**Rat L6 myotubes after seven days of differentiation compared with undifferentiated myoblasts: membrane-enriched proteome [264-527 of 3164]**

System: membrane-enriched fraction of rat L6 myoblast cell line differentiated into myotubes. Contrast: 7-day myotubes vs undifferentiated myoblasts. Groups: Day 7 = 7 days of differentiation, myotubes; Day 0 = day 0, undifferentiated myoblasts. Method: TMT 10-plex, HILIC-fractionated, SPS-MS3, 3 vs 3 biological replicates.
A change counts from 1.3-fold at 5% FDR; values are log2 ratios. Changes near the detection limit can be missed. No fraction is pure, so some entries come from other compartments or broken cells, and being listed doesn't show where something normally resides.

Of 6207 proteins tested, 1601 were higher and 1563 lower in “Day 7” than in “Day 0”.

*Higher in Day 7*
Pygm [G3V8V3]: +1.6; Htra2 [B0BNB9]: +1.6; P56571 (ES1 protein homolog, mitochondrial): +1.6; AABR07028748.1 [F1M269]: +1.6; Def8 [Q4V8I4]: +1.6; Cstb [P01041]: +1.6; Etfb [Q68FU3]: +1.6; Prdx5 [A0A0G2JSS8]: +1.6; Ppap2a [G3V9Y2]: +1.6; Pfkm [A0A0G2KBC7]: +1.6; Ptgr2 [Q5BK81]: +1.6; Gbas [Q5RK08]: +1.6; Ube2d1 [R9PXR2]: +1.6; Asgr2 [P08290]: +1.6; Decr1 [G3V734]: +1.6; Srl [F1LWG8]: +1.6; Plpp1 [O08564]: +1.5; Aldh2 [P11884]: +1.5; Ckmt2 [P09605]: +1.5; Gla [D3ZJF9]: +1.5; Podnl1 [D3ZY32]: +1.5; Srpk3 [A0A0G2KAH6]: +1.5; Tmem256 [F1LYI7]: +1.5; Sod1 [P07632]: +1.5; Pebp1 [P31044]: +1.5; Asmtl [D4AA35]: +1.5.
Sema3b [D3ZHJ3]: +1.5; Cyb5r1 [G3V9S0]: +1.5; LOC100909784 [A0A0G2K918]: +1.5; S100a4 [P05942]: +1.5; Ptgs1 [Q63921]: +1.5; Etfa [P13803]: +1.5; Xirp1 [D4ABA9]: +1.5; Tead4 [F1M665]: +1.5; Prkar1a [P09456]: +1.5; Suclg1 [A0A0H2UHE1]: +1.5; Faah [P97612]: +1.5; Pdhb [A0A0G2KAM3]: +1.5; Mecp2 [Q00566]: +1.4; Mical3 [D3ZGN7]: +1.4; Slc29a1 [O54698]: +1.4; Flnc [D3ZHA0]: +1.4; Nefm [P12839]: +1.4; Ccdc58 [D4A305]: +1.4; Hibadh [P29266]: +1.4; Wdfy1 [A0A0G2K3L8]: +1.4; Park7 [Q5BKC3]: +1.4; Adprhl2 [B0K017]: +1.4; Mcts1 [Q4G009]: +1.4; Bpgm [Q7TP58]: +1.4; Psmg4 [B2RZB8]: +1.4; Acads [Q6IMX3]: +1.4.
Pla1a [P97535]: +1.4; Smim12 [D4ACP2]: +1.4; Slc43a2 [D3ZDC2]: +1.4; Ciao1 [Q5M7T1]: +1.4; Cav3 [P51638]: +1.4; Mcat [D3ZPF2]: +1.4; Nos1ap [F1M9N8]: +1.4; Camk2g [P11730]: +1.4; Lrrn4cl [D4A8U4]: +1.4; Tom1 [Q5XI21]: +1.4; Tollip [A2RUW1]: +1.4; Blvrb [B5DF65]: +1.4; Tmcc2 [D3ZE26]: +1.4; Reep5 [B2RZ37]: +1.4; Rcn2 [Q62703]: +1.4; Dctn3 [D4A1B8]: +1.4; Snta1 [B5DFL0]: +1.4; Grtp1 [Q6TXE7]: +1.4; Synpo2 [D4A702]: +1.4; Eml2 [Q6P6T4]: +1.4; Dlgap4 [G3V927]: +1.4; Pcbd2 [M0RCX0]: +1.3; Shmt1 [Q6TXG7]: +1.3; Klc1 [P37285]: +1.3; Arpc5l [G3V7U8]: +1.3; Snrnp27 [D3ZR17]: +1.3.
Cbr4 [F1M835]: +1.3; Cyp46a1 [F7EN52]: +1.3; Nagk [P81799]: +1.3; Pgm1 [P38652]: +1.3; Arsa [Q32KK2]: +1.3; Glb1 [D3ZUM4]: +1.3; Akr1b1 [P07943]: +1.3; Bcl2l13 [D3ZT71]: +1.3; Ppt2 [O70489]: +1.3; Fuca1 [A0A0G2JSJ8]: +1.3; Bckdhb [A0A0A0MXW1]: +1.3; Sqstm1 [O08623]: +1.3; Hk2 [P27881]: +1.3; Eno1 [M0R5J4]: +1.3; Hnrnph2 [Q6AY09]: +1.3; Fam21c [F1LPG9]: +1.3; Nat2 [G3V9K9]: +1.3; Hs1bp3 [D4A6D9]: +1.3; Abhd17c [B5DFK7]: +1.3; Slc1a3 [G3V846]: +1.3; Tpp1 [Q642E6]: +1.3; Mcee [D4A197]: +1.3; Exosc1 [M0RDC9]: +1.3; Tomm34 [Q3KRD5]: +1.3; Tcp11l2 [Q568Z0]: +1.3; Fermt3 [B2GVB9]: +1.3.
Dctn5 [G3V8C0]: +1.3; Pdk2 [F1LMM8]: +1.3; Scp2 [F1LQ55]: +1.3; Acadl [P15650]: +1.3; Npc2 [F7FJQ3]: +1.3; Pgk1 [P16617]: +1.3; Eif4a2 [Q5RKI1]: +1.3; Tsta3 [G3V762]: +1.3; Kcnn3 [P70605]: +1.3; Hint2 [D4AB01]: +1.3; Bmp1 [F1M798]: +1.3; Wars1 [Q6P7B0]: +1.2; RGD1304884 [D4A3C2]: +1.2; Dld [Q6P6R2]: +1.2; Pdha1l1 [D4A5G8]: +1.2; Acadm [P08503]: +1.2; Otulin [B0BMY6]: +1.2; Cst3 [P14841]: +1.2; Man2b1 [Q6P762]: +1.2; Zcchc17 [D3ZCQ7]: +1.2; Filip1 [F1LM79]: +1.2; A0A0G2K4W2 (Transcription factor BTF3): +1.2; Txnrd2 [Q9Z0J5]: +1.2; Strn3 [P58405]: +1.2; Me2 [A0A0G2K502]: +1.2; Eef1d [Q68FR9]: +1.2.
Acot2 [O55171]: +1.2; Asrgl1 [Q8VI04]: +1.2.

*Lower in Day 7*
Lmln [D4AC69]: -1.6; Pxdn [A0A0G2JWB6]: -1.6; Man1b1 [B2GUY0]: -1.6; Galnt12 [D4A849]: -1.6; Fzd2 [G3V954]: -1.6; RGD1309104 [D3ZU88]: -1.6; Mov10 [D3ZUC2]: -1.6; Trpv2 [A0A0G2JSH6]: -1.6; Chst3 [F1LN90]: -1.6; Slc35a5 [D4A7S3]: -1.6; Tram1l1 [D4A038]: -1.6.
Tpbg [Q5PQV5]: -1.6; Enpp1 [Q924C3]: -1.6; Nradd [Q8K5A9]: -1.6; Slc41a3 [A0A0G2K1G1]: -1.6; Rab34 [Q5U1Y1]: -1.6; Dnajc9 [A8QIC3]: -1.6; Tacc1 [A0A0G2K9K2]: -1.6; St3gal2 [G3V8B2]: -1.6; Slc2a5 [P43427]: -1.6; Pkp1 [D3ZY51]: -1.6; Kntc1 [D3ZVJ3]: -1.6.
Plxna1 [D3Z981]: -1.6; 2900026A02Rik [A0A0G2JZ88]: -1.6; Igf2r [G3V824]: -1.6; Adgrl2 [O88923]: -1.6; Spn [R9PXZ7]: -1.6; Mgat1 [Q09325]: -1.6; Ubxn8 [D3ZUE3]: -1.6; Lrrc8d [A0A0H2UHA3]: -1.6; Pomt2 [Q14U74]: -1.6; Large [A0A0G2K618]: -1.6; Hacd2 [D3ZHG0]: -1.6.
Myl6 [A0A0G2K6J5]: -1.6; Ikbip [Q5EAJ6]: -1.6; Trim59 [B5DF13]: -1.6; Flna [C0JPT7]: -1.6; NEWGENE_621351 [A0A0G2KAN1]: -1.6; Lrp4 [Q9QYP1]: -1.5; Bet1l [A0A0G2JSM4]: -1.5; Slc7a1 [A0A0G2K3I1]: -1.5; Hs2st1 [G3V7N0]: -1.5; Reep3 [D4A0H1]: -1.5; Gng2 [M0RBJ0]: -1.5.
Cers5 [D4AA91]: -1.5; Atp11c [D3ZFC5]: -1.5; Epb41l2 [D3ZM69]: -1.5; Tmem119 [B2RYL3]: -1.5; Asf1b [B0BN69]: -1.5; Mdfic [D3ZVM7]: -1.5; Cox5b [P12075]: -1.5; Dnajc1 [F1LVX1]: -1.5; St3gal4 [P61131]: -1.5; Ncam1 [A0A0G2K0M8]: -1.5; Ddr2 [F7EVN7]: -1.5.
Fdft1 [Q02769]: -1.5; Dcbld2 [A0A0G2JWS6]: -1.5; Hiat1 [B1H293]: -1.5; Acox1 [P07872]: -1.5; Abcb1 [P43245]: -1.5; Scd2 [M0RDU8]: -1.5; Itpripl2 [B2RYE2]: -1.5; Iqgap3 [D3ZCS4]: -1.5; Trpm4 [A0A0H2UHX0]: -1.5; A0A0G2K613 (Uncharacterized protein): -1.5; Cyp51a1 [Q64654]: -1.5.
Sfxn2 [G3V8N0]: -1.5; Lrrc8a [Q4V8I7]: -1.5; Cyp20a1 [F1LSK6]: -1.5; Tpm3 [Q63610]: -1.5; Galnt7 [Q9R0C5]: -1.5; Slc39a6 [Q4V887]: -1.5; Cers4 [D3ZU86]: -1.5; Brwd3 [D3Z8C5]: -1.5; Cox5a [P11240]: -1.4; Ccdc109b [F1LUQ0]: -1.4; Ttyh3 [D4A383]: -1.4.
Glt8d2 [F1M570]: -1.4; Car9 [F7FL00]: -1.4; Gas6 [Q63772]: -1.4; C1galt1 [A0A0G2JWQ7]: -1.4; Slc10a7 [Q5PT50]: -1.4; Cmtm7 [D4A768]: -1.4; Cdh11 [F1MAH6]: -1.4; Adamts12 [D3ZTJ3]: -1.4; Tk1 [M0RCX2]: -1.4; Sort1 [R9PXZ5]: -1.4; Rnf157 [M0R5D6]: -1.4.
Gpx8 [D3ZPW7]: -1.4; Slc25a10 [O89035]: -1.4; Hsd17b12 [Q6P7R8]: -1.4; Cd9 [P40241]: -1.4; Cmtm6 [Q7TNZ9]: -1.4; Zdhhc7 [Q923G5]: -1.4; Col12a1 [A0A0G2KAJ7]: -1.4; Soat1 [G3V6J2]: -1.4; Slc35a1 [A0A0G2JZH4]: -1.4; Tm9sf2 [Q66HG5]: -1.4; Mfsd10 [D3ZD83]: -1.4.
Cald1 [G3V9E3]: -1.4; Oaf [Q6AYE5]: -1.4; Fmnl3 [A0A0G2JXC2]: -1.4; Elovl1 [Q5U2Z8]: -1.4; Slc30a7 [Q5BJM8]: -1.4; C1galt1c1 [Q499P3]: -1.4; LOC100359539 [D4A7M6]: -1.4; Ldlr [G3V7A5]: -1.4; Pcdh19 [A0A0G2K8I5]: -1.4; Dpysl3 [Q62952]: -1.4; Ptma [P06302]: -1.4.
Tsku [G3V8X6]: -1.4; Ubac2 [F1LQF5]: -1.4; Dad1 [P61805]: -1.4; Cystm1 [D3ZR95]: -1.4; Galnt2 [A0A0G2JU25]: -1.4; Afg3l1 [D3ZZ20]: -1.4; Tmem214 [A1L1L2]: -1.4; Lysmd4 [M0R4W5]: -1.4; Csgalnact2 [D4A5Z0]: -1.3; Top2a [A0A0G2JWP8]: -1.3; Lgr4 [Q9Z2H4]: -1.3.
Txndc11 [B2RYB1]: -1.3; Prr11 [D4ADC1]: -1.3; Clmp [Q8K1G0]: -1.3; Golim4 [D3ZM57]: -1.3; Slc44a1 [A0A0G2K0P8]: -1.3; Vangl1 [D3ZKC8]: -1.3; Axl [E9PSY0]: -1.3; Ndst1 [Q02353]: -1.3; Elovl5 [Q920L7]: -1.3; Nptxr [F1LSY2]: -1.3; Cdh15 [Q75NI5]: -1.3.